**Chlamydomonas reinhardtii UspA domain-containing protein (CHLRE_12g542350v5)**

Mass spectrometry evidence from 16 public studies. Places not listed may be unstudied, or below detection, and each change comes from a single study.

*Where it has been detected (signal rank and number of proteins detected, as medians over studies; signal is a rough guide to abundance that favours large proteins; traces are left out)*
- cultured cells  rank 780 of 2700 (15 studies, middle half 650 to 1100)

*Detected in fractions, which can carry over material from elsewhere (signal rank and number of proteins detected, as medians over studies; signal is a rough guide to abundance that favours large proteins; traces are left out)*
- cultured cells, thylakoids  rank 540 of 2200 (1 study)

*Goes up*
- Chlamydomonas reinhardtii CC-4349 cells grown photoautotrophically | very low CO2 (24 h) vs high CO2, in wild type | 1.7-fold (n=6)
- Chlamydomonas reinhardtii CC-4349 cells grown photoautotrophically | very low CO2 (24 h) vs high CO2, in CP12 deletion mutant | 2.3-fold (n=6)

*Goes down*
- Chlamydomonas reinhardtii cells grown photoautotrophically in TP medium (strains CC-124, CC-125 and CC-4375 IFT46::YFP) | high light for 24 h vs normal light | 1.6-fold (n=12)